# Macaca fascicularis GNA13 (G protein subunit alpha 13)

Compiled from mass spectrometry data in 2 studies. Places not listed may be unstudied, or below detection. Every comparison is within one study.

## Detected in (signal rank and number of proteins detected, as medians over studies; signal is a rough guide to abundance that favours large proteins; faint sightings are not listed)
* spinal cord: rank 390 of 5200 (1 study)
* cerebral cortex: rank 950 of 5300 (1 study)
* liver: rank 1900 of 4300 (1 study)